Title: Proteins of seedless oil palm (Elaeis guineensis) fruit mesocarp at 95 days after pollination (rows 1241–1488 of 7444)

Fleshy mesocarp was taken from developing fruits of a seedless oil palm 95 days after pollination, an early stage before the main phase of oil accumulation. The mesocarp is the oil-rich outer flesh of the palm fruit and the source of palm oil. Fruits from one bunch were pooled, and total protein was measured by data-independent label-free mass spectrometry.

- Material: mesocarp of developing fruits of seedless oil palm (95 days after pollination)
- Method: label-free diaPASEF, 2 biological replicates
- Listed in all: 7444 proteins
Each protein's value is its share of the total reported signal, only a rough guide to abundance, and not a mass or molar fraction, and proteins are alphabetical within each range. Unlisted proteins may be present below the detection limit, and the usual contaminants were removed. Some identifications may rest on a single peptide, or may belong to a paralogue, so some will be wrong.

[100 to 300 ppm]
- ncbi_105031938 (XP_010904540.1 protein-L-isoaspartate O-methyltransferase isoform X1)
- ncbi_105032226 (XP_010904912.1 uncharacterized protein At4g28440)
- ncbi_105032321 (XP_010905042.1 chlorophyll a-b binding protein 13, chloroplastic)
- ncbi_105032407 (XP_019705824.1 uncharacterized protein LOC105032407)
- ncbi_105032483 (XP_010905239.2 LOW QUALITY PROTEIN: 4-coumarate--CoA ligase-like 4)
- ncbi_105032490 (XP_010905246.1 endo-1,3)
- ncbi_105032608 (XP_010905393.1 26S proteasome non-ATPase regulatory subunit 14 homolog isoform X1)
- ncbi_105033055 (XP_010906004.1 uncharacterized protein LOC105033055 isoform X1)
- ncbi_105033182 (XP_010906171.1 selenium-binding protein 1)
- ncbi_105033206 (XP_029117089.1 isoaspartyl peptidase/L-asparaginase 1 isoform X1)
- ncbi_105033312 (XP_010906353.3 LOW QUALITY PROTEIN: isoflavone reductase-like protein)
- ncbi_105033641 (XP_010906823.2 protein LIGHT-DEPENDENT SHORT HYPOCOTYLS 6)
- ncbi_105033644 (XP_010906829.1 cinnamoyl-CoA reductase 1)
- ncbi_105033675 (XP_010906870.1 phospholipase D Z)
- ncbi_105033743 (XP_010906951.1 elongation factor TuA, chloroplastic)
- ncbi_105033784 (XP_010907005.1 V-type proton ATPase subunit G 1)
- ncbi_105033829 (XP_029117241.1 THO complex subunit 4A isoform X1)
- ncbi_105033859 (XP_010907117.1 germin-like protein 2-4)
- ncbi_105033862 (XP_010907121.1 uncharacterized protein LOC105033862)
- ncbi_105033902 (XP_010907175.1 probable LL-diaminopimelate aminotransferase, chloroplastic isoform X1)
- ncbi_105034086 (XP_010907411.1 ERBB-3 BINDING PROTEIN 1)
- ncbi_105034097 (XP_010907426.1 stem-specific protein TSJT1)
- ncbi_105034185 (XP_010907542.1 guanosine nucleotide diphosphate dissociation inhibitor 2 isoform X1)
- ncbi_105034194 (XP_010907549.1 2-C-methyl-D-erythritol 4-phosphate cytidylyltransferase, chloroplastic isoform X1)
- ncbi_105034311 (XP_010907714.1 dnaJ protein homolog)
- ncbi_105034592 (XP_010908109.1 fructokinase-2)
- ncbi_105034650 (XP_010908182.1 ribonuclease TUDOR 1 isoform X1)
- ncbi_105034754 (XP_010908321.1 30S ribosomal protein S17, chloroplastic)
- ncbi_105034783 (XP_010908363.1 uncharacterized protein LOC105034783)
- ncbi_105034803 (XP_010908397.1 ubiquitin thioesterase otubain-like)
- ncbi_105034841 (XP_010908450.1 salicylic acid-binding protein 2 isoform X1)
- ncbi_105034875 (XP_010908497.1 NADH dehydrogenase [ubiquinone] 1 beta subcomplex subunit 10-B)
- ncbi_105034921 (XP_010908557.3 serine hydroxymethyltransferase 4)
- ncbi_105034954 (XP_010908613.1 probable calcium-binding protein CML7)
- ncbi_105035050 (XP_010908745.1 U2 small nuclear ribonucleoprotein A')
- ncbi_105035264 (XP_010909077.1 glucan endo-1,3-beta-glucosidase 8)
- ncbi_105035701 (XP_010909655.1 nifU-like protein 4, mitochondrial)
- ncbi_105035746 (XP_010909721.1 1,2-dihydroxy-3-keto-5-methylthiopentene dioxygenase 1 isoform X1)
- ncbi_105035898 (XP_010909911.1 probable pyridoxal 5'-phosphate synthase subunit PDX1.1)
- ncbi_105037371 (XP_010911346.1 hydroxyacylglutathione hydrolase cytoplasmic)
- ncbi_105037749 (XP_010911681.1 lysine--tRNA ligase isoform X1)
- ncbi_105037905 (XP_010911837.1 prohibitin-1, mitochondrial isoform X1)
- ncbi_105037935 (XP_010911871.1 photosystem II 22 kDa protein, chloroplastic)
- ncbi_105037980 (XP_010911928.1 36.4 kDa proline-rich protein)
- ncbi_105038362 (XP_010912456.1 importin subunit beta-1)
- ncbi_105038429 (XP_019704327.1 probable L-ascorbate peroxidase 6, chloroplastic/mitochondrial)
- ncbi_105038488 (XP_010912602.1 carboxyvinyl-carboxyphosphonate phosphorylmutase, chloroplastic)
- ncbi_105038509 (XP_029118405.1 multiple organellar RNA editing factor 1, mitochondrial isoform X1)
- ncbi_105038569 (XP_010912721.1 22.7 kDa class IV heat shock protein)
- ncbi_105038607 (XP_010912766.1 60S ribosomal protein L5)
- ncbi_105038674 (XP_019703365.1 LOW QUALITY PROTEIN: heat shock 70 kDa protein 6, chloroplastic-like)
- ncbi_105038721 (XP_019703493.1 protein transport protein Sec61 subunit alpha)
- ncbi_105038913 (XP_010913135.1 60S ribosomal protein L31)
- ncbi_105038935 (XP_010913172.1 UBP1-associated protein 2C)
- ncbi_105038974 (XP_010913223.1 heat shock protein 81-1)
- ncbi_105038997 (XP_010913256.1 aspartyl protease family protein At5g10770)
- ncbi_105039136 (XP_010913455.1 uncharacterized protein LOC105039136)
- ncbi_105039274 (XP_010913676.1 ACT domain-containing protein DS12, chloroplastic)
- ncbi_105039497 (XP_010913967.1 cell division protein FtsZ homolog 1, chloroplastic)
- ncbi_105039594 (XP_010914094.1 eukaryotic translation initiation factor 3 subunit G)
- ncbi_105039685 (XP_010914235.1 glyceraldehyde-3-phosphate dehydrogenase GAPCP2, chloroplastic)
- ncbi_105039947 (XP_010914580.1 ATP-citrate synthase beta chain protein 1 isoform X1)
- ncbi_105040244 (XP_010914985.1 bifunctional pinoresinol-lariciresinol reductase 2 isoform X1)
- ncbi_105040281 (XP_010915042.1 nuclear pore complex protein NUP50A)
- ncbi_105040287 (XP_010915054.1 heat shock 70 kDa protein 14)
- ncbi_105040370 (XP_010915160.1 putative receptor-like protein kinase At3g47110)
- ncbi_105040386 (XP_010915190.1 hexokinase-2)
- ncbi_105040575 (XP_010915459.1 citrate synthase, glyoxysomal)
- ncbi_105040959 (XP_010916030.1 fasciclin-like arabinogalactan protein 12)
- ncbi_105041341 (XP_010916577.1 STOREKEEPER protein)
- ncbi_105041765 (XP_010917089.1 protein BOBBER 1)
- ncbi_105042027 (XP_010917434.1 3-oxoacyl-[acyl-carrier-protein] synthase I, chloroplastic)
- ncbi_105042087 (XP_010917483.1 LOW QUALITY PROTEIN: subtilisin-like protease SBT1.4)
- ncbi_105042108 (XP_010917510.1 dihydropyrimidine dehydrogenase (NADP(+)), chloroplastic)
- ncbi_105042197 (XP_010917618.1 probable aldo-keto reductase 1)
- ncbi_105042203 (XP_010917625.1 stem-specific protein TSJT1)
- ncbi_105042271 (XP_010917708.1 T-complex protein 1 subunit theta)
- ncbi_105042514 (XP_010918072.1 uncharacterized protein LOC105042514)
- ncbi_105042727 (XP_010918326.1 NADH dehydrogenase [ubiquinone] 1 beta subcomplex subunit 7)
- ncbi_105042763 (XP_010918384.1 uncharacterized protein LOC105042763)
- ncbi_105042772 (XP_010918395.1 far upstream element-binding protein 3)
- ncbi_105042806 (XP_010918433.1 bifunctional epoxide hydrolase 2)
- ncbi_105042848 (XP_010918490.2 monothiol glutaredoxin-S11)
- ncbi_105042873 (XP_010918525.1 NAD-dependent malic enzyme 59 kDa isoform, mitochondrial)
- ncbi_105042877 (XP_010918531.1 salutaridine reductase, partial)
- ncbi_105043037 (XP_010918745.1 bifunctional L-3-cyanoalanine synthase/cysteine synthase 1, mitochondrial)
- ncbi_105043039 (XP_029117373.1 uncharacterized protein LOC105043039)
- ncbi_105043122 (XP_010918840.1 photosystem I reaction center subunit IV B, chloroplastic)
- ncbi_105043215 (XP_010918984.1 V-type proton ATPase subunit a3 isoform X1)
- ncbi_105043279 (XP_010919070.1 60S ribosomal protein L9)
- ncbi_105043353 (XP_010919171.1 4-hydroxy-tetrahydrodipicolinate synthase, chloroplastic isoform X1)
- ncbi_105043493 (XP_019705681.1 trihelix transcription factor GTL1 isoform X1)
- ncbi_105043704 (XP_010919666.1 LOW QUALITY PROTEIN: probable isoaspartyl peptidase/L-asparaginase 3)
- ncbi_105043726 (XP_010919693.1 nudix hydrolase 8)
- ncbi_105043752 (XP_010919739.1 RGG repeats nuclear RNA binding protein A isoform X1)
- ncbi_105043793 (XP_010919797.1 nucleolin isoform X1)
- ncbi_105044036 (XP_010920113.1 glycerate dehydrogenase)
- ncbi_105044050 (XP_010920131.1 T-complex protein 1 subunit zeta 1)
- ncbi_105044241 (XP_010920369.1 photosystem I reaction center subunit VI, chloroplastic)
- ncbi_105044348 (XP_010920509.1 tropinone reductase homolog At5g06060)
- ncbi_105044448 (XP_010920652.1 serine carboxypeptidase-like)
- ncbi_105044721 (XP_010921010.2 gamma-interferon-responsive lysosomal thiol protein)
- ncbi_105044875 (XP_010921235.1 uncharacterized protein LOC105044875)
- ncbi_105045179 (XP_010921653.1 uncharacterized protein LOC105045179)
- ncbi_105045535 (XP_010922147.1 villin-2)
- ncbi_105045962 (XP_010922726.1 DNA damage-repair/toleration protein DRT102)
- ncbi_105045973 (XP_010922734.1 non-specific lipid-transfer protein 1)
- ncbi_105045986 (XP_010922748.2 LOW QUALITY PROTEIN: uncharacterized protein LOC105045986)
- ncbi_105045990 (XP_029120581.1 vacuolar-sorting receptor 1 isoform X1)
- ncbi_105046078 (XP_010922876.1 transcription factor Pur-alpha 1)
- ncbi_105046370 (XP_010923239.1 ribulose bisphosphate carboxylase/oxygenase activase 2, chloroplastic isoform X1)
- ncbi_105046516 (XP_010923421.1 40S ribosomal protein S2-3)
- ncbi_105046574 (XP_010923497.1 GDP-mannose 3,5-epimerase 2)
- ncbi_105046721 (XP_010923703.1 histidinol dehydrogenase, chloroplastic isoform X1)
- ncbi_105046810 (XP_010923834.1 uncharacterized protein LOC105046810)
- ncbi_105046850 (XP_010923889.2 polyadenylate-binding protein RBP45)
- ncbi_105046898 (XP_010923945.1 thiamine thiazole synthase, chloroplastic)
- ncbi_105047095 (XP_010924201.1 protein decapping 5 isoform X1)
- ncbi_105047110 (XP_010924222.1 peptidyl-prolyl cis-trans isomerase CYP38, chloroplastic)
- ncbi_105047156 (XP_010924264.1 40S ribosomal protein S23)
- ncbi_105047314 (XP_010924490.1 probable protein arginine N-methyltransferase 1)
- ncbi_105047504 (XP_019706735.1 uncharacterized protein LOC105047504)
- ncbi_105047530 (XP_010924782.1 calcium-dependent protein kinase 1 isoform X1)
- ncbi_105047611 (XP_010924910.1 30S ribosomal protein S6 alpha, chloroplastic)
- ncbi_105047896 (XP_010925322.1 nuclear pore complex protein NUP50B)
- ncbi_105048011 (XP_010925494.1 RGG repeats nuclear RNA binding protein A)
- ncbi_105048122 (XP_010925628.1 multiprotein-bridging factor 1b)
- ncbi_105048605 (XP_010926255.1 26S proteasome regulatory subunit 7A)
- ncbi_105048663 (XP_010926358.1 protein CutA 1, chloroplastic)
- ncbi_105048828 (XP_010926589.1 transmembrane emp24 domain-containing protein p24delta9)
- ncbi_105048842 (XP_010926617.1 basic leucine zipper and W2 domain-containing protein 2)
- ncbi_105048845 (XP_010926622.1 uncharacterized protein LOC105048845)
- ncbi_105048908 (XP_010926697.1 serine carboxypeptidase-like 50)
- ncbi_105049044 (XP_010926882.1 probable aspartyl protease At4g16563)
- ncbi_105049051 (XP_029121588.1 thiosulfate/3-mercaptopyruvate sulfurtransferase 1, mitochondrial)
- ncbi_105049131 (XP_010926995.1 protein transport protein SEC31 homolog B isoform X1)
- ncbi_105049203 (XP_010927073.1 putative glucose-6-phosphate 1-epimerase isoform X1)
- ncbi_105049214 (XP_010927091.1 phosphatase IMPL1, chloroplastic)
- ncbi_105049748 (XP_010927794.1 cytochrome b-c1 complex subunit Rieske-4, mitochondrial)
- ncbi_105049929 (XP_010928034.1 enhancer of mRNA-decapping protein 4)
- ncbi_105049998 (XP_010928138.1 fasciclin-like arabinogalactan protein 1)
- ncbi_105050039 (XP_010928197.1 photosystem I reaction center subunit V, chloroplastic)
- ncbi_105051005 (XP_010929557.1 L-ascorbate oxidase homolog)
- ncbi_105051027 (XP_010929590.1 vegetative cell wall protein gp1)
- ncbi_105051075 (XP_029122271.1 chaperone protein ClpC1, chloroplastic isoform X1)
- ncbi_105051187 (XP_010929798.1 chromatin assembly factor 1 subunit A-B)
- ncbi_105051274 (XP_010929918.1 cytochrome b5)
- ncbi_105051357 (XP_029122377.1 glucose-6-phosphate 1-dehydrogenase, cytoplasmic isoform isoform X1)
- ncbi_105051555 (XP_010930358.1 glutathione S-transferase zeta class)
- ncbi_105051556 (XP_010930359.1 GDSL esterase/lipase At3g26430)
- ncbi_105051793 (XP_010930695.1 RNA polymerase II transcriptional coactivator KIWI)
- ncbi_105051856 (XP_010930795.1 protein disulfide isomerase-like 5-2)
- ncbi_105051918 (XP_010930862.1 serine/threonine-protein kinase SAPK7)
- ncbi_105052073 (XP_010931078.1 NDR1/HIN1-like protein 1)
- ncbi_105052110 (XP_010931117.1 beta-fructofuranosidase, insoluble isoenzyme 3)
- ncbi_105052431 (XP_010931534.1 gamma carbonic anhydrase 1, mitochondrial)
- ncbi_105052569 (XP_010931719.1 heparan-alpha-glucosaminide N-acetyltransferase isoform X1)
- ncbi_105052664 (XP_010931866.1 uncharacterized protein LOC105052664)
- ncbi_105052727 (XP_010931954.1 RNA-binding protein Y14A)
- ncbi_105052990 (XP_010932282.1 succinate dehydrogenase [ubiquinone] iron-sulfur subunit 1, mitochondrial)
- ncbi_105052991 (XP_010932283.1 uncharacterized protein LOC105052991)
- ncbi_105053059 (XP_010932377.1 3-oxoacyl-[acyl-carrier-protein] synthase I, chloroplastic)
- ncbi_105053063 (XP_010932385.1 uncharacterized protein LOC105053063)
- ncbi_105053093 (XP_010932417.1 12-oxophytodienoate reductase 7)
- ncbi_105053178 (XP_010932550.1 trafficking protein particle complex subunit 3)
- ncbi_105053596 (XP_010933131.1 mediator of RNA polymerase II transcription subunit 36a)
- ncbi_105053830 (XP_010933436.1 binding partner of ACD11 1)
- ncbi_105053922 (XP_010933602.1 ATP-dependent Clp protease proteolytic subunit-related protein 1, chloroplastic)
- ncbi_105053973 (XP_010933631.1 uncharacterized protein LOC105053973)
- ncbi_105054094 (XP_019709282.1 RNA-binding protein 1 isoform X1)
- ncbi_105054165 (XP_010933912.2 copper chaperone for superoxide dismutase, chloroplastic)
- ncbi_105054481 (XP_010934307.1 dCTP pyrophosphatase 1 isoform X1)
- ncbi_105054771 (XP_010934664.1 3-phosphoshikimate 1-carboxyvinyltransferase 2)
- ncbi_105054796 (XP_010934692.1 ATP-dependent Clp protease proteolytic subunit-related protein 2, chloroplastic isoform X1)
- ncbi_105055068 (XP_010935076.1 cold shock protein 2)
- ncbi_105055075 (XP_010935084.1 probable 4-hydroxy-tetrahydrodipicolinate reductase 1, chloroplastic)
- ncbi_105055385 (XP_010935474.1 coatomer subunit delta-2)
- ncbi_105055389 (XP_010935479.1 probable cytosolic oligopeptidase A)
- ncbi_105055466 (XP_010935585.1 uncharacterized protein LOC105055466)
- ncbi_105055526 (XP_010935668.1 probable aldo-keto reductase 1)
- ncbi_105055608 (XP_010935788.1 puromycin-sensitive aminopeptidase isoform X1)
- ncbi_105055632 (XP_010935831.1 probable xyloglucan endotransglucosylase/hydrolase protein 32)
- ncbi_105055644 (XP_010935851.1 short-chain dehydrogenase TIC 32, chloroplastic isoform X1)
- ncbi_105055645 (XP_010935853.1 probable aquaporin PIP1-2)
- ncbi_105055684 (XP_010935910.1 pyruvate kinase isozyme A, chloroplastic)
- ncbi_105055701 (XP_010935931.1 NADH dehydrogenase [ubiquinone] 1 alpha subcomplex subunit 13-B)
- ncbi_105055771 (XP_010936050.1 alcohol dehydrogenase class-3)
- ncbi_105055772 (XP_029123573.1 60S ribosomal protein L18a-2 isoform X1)
- ncbi_105055847 (XP_010936155.1 serine carboxypeptidase-like 18)
- ncbi_105055925 (XP_010936259.2 7-methyl-GTP pyrophosphatase)
- ncbi_105056050 (XP_010936415.1 uncharacterized protein LOC105056050)
- ncbi_105056099 (XP_010936482.1 probable small nuclear ribonucleoprotein G)
- ncbi_105056252 (XP_010936690.1 uncharacterized protein LOC105056252)
- ncbi_105056298 (XP_029123744.1 uncharacterized protein At4g28440)
- ncbi_105056313 (XP_010936771.1 acetyl-CoA acetyltransferase, cytosolic 1)
- ncbi_105056445 (XP_010936944.1 stress-response A/B barrel domain-containing protein UP3)
- ncbi_105056519 (XP_010937039.1 protein HEAT INTOLERANT 4)
- ncbi_105056597
- ncbi_105057084 (XP_010937841.1 protein transport protein Sec61 subunit beta-like)
- ncbi_105057147 (XP_010937932.1 transcription initiation factor TFIID subunit 15b isoform X1)
- ncbi_105057346 (XP_010938253.1 ATP-dependent Clp protease proteolytic subunit 5, chloroplastic)
- ncbi_105057570 (XP_010938515.1 mannosylglycoprotein endo-beta-mannosidase isoform X1)
- ncbi_105057630 (XP_010938591.1 uridine 5'-monophosphate synthase)
- ncbi_105057662 (XP_029124073.1 protein EARLY RESPONSIVE TO DEHYDRATION 15)
- ncbi_105057768 (XP_010938761.1 DUF21 domain-containing protein At4g14240)
- ncbi_105057886 (XP_019710366.2 cysteine proteinase inhibitor 12)
- ncbi_105057999 (XP_010939055.1 MFP1 attachment factor 1)
- ncbi_105058213 (XP_010939378.1 14-3-3-like protein GF14 iota)
- ncbi_105058230 (XP_029124241.1 uncharacterized protein LOC105058230 isoform X1)
- ncbi_105058447 (XP_010939692.1 14-3-3 protein 6)
- ncbi_105058599 (XP_010939872.1 peroxiredoxin Q, chloroplastic)
- ncbi_105058722 (XP_010940044.1 40S ribosomal protein S18)
- ncbi_105058763 (XP_010940102.1 ornithine carbamoyltransferase, chloroplastic)
- ncbi_105058786 (XP_019710667.1 LOW QUALITY PROTEIN: uncharacterized protein LOC105058786)
- ncbi_105058881 (XP_010940243.1 outer envelope pore protein 21B, chloroplastic isoform X1)
- ncbi_105058974 (XP_010940372.1 thioredoxin X, chloroplastic)
- ncbi_105059010 (XP_010940434.1 uncharacterized protein LOC105059010)
- ncbi_105059030 (XP_010940464.1 tubulin beta-2 chain)
- ncbi_105059146 (XP_010940704.1 heterogeneous nuclear ribonucleoprotein Q isoform X1)
- ncbi_105059350 (XP_010940917.1 probable 6-phosphogluconolactonase 4, chloroplastic)
- ncbi_105059450 (XP_010941046.1 transketolase, chloroplastic)
- ncbi_105059458 (XP_010941056.1 peroxisomal acyl-coenzyme A oxidase 1)
- ncbi_105059480 (XP_010941081.1 monodehydroascorbate reductase 5, chlorplastic isoform X1)
- ncbi_105059634 (XP_010941309.1 proteasome subunit alpha type-7)
- ncbi_105059662 (XP_010941346.2 uncharacterized protein LOC105059662)
- ncbi_105059798 (XP_029116268.1 ubiquitin carboxyl-terminal hydrolase 14 isoform X1)
- ncbi_105059911 (XP_029116243.1 peptidyl-prolyl cis-trans isomerase FKBP13, chloroplastic isoform X1)
- ncbi_105060089 (XP_010941982.1 malate dehydrogenase, glyoxysomal)
- ncbi_105060182 (XP_010942093.1 chorismate mutase 2 isoform X1)
- ncbi_105060274 (XP_010942223.1 uncharacterized protein LOC105060274)
- ncbi_105060308 (XP_010942275.1 serine/threonine-protein phosphatase 2A 65 kDa regulatory subunit A beta isoform)
- ncbi_105060529 (XP_010942589.1 indole-3-glycerol phosphate synthase, chloroplastic)
- ncbi_105060645 (XP_010942737.1 NADH dehydrogenase [ubiquinone] iron-sulfur protein 6, mitochondrial)
- ncbi_105060679 (XP_010942777.1 40S ribosomal protein S3a)
- ncbi_105060683 (XP_010942782.1 ADP-ribosylation factor-like protein 8a)
- ncbi_105060748 (XP_010942879.1 heterogeneous nuclear ribonucleoprotein 1)
- ncbi_105060859 (XP_010943011.1 tuliposide A-converting enzyme 2, chloroplastic-like)
- ncbi_105060894 (XP_010943053.1 non-specific lipid-transfer protein-like 1)
- ncbi_105060992 (XP_010943201.1 sodium/proton antiporter 2)
- ncbi_105061005 (XP_010943220.1 malate dehydrogenase, glyoxysomal)
- ncbi_105061115 (XP_010943376.2 subtilisin-like protease SBT1.2)
- ncbi_105061192 (XP_010943467.1 aconitate hydratase, cytoplasmic)
- ncbi_105061286 (XP_010943628.1 probable mitochondrial-processing peptidase subunit beta, mitochondrial)
- ncbi_105061410 (XP_010943747.1 mitochondrial import inner membrane translocase subunit TIM8)
- ncbi_105061521 (XP_010943899.1 nucleolin isoform X1)
- ncbi_105061571 (XP_010943967.1 ADP,ATP carrier protein 1, mitochondrial)
- ncbi_109505632 (XP_019704716.1 non-specific lipid-transfer protein 2)
- ncbi_12079476 (YP_006073130.1 photosystem II CP47 chlorophyll apoprotein)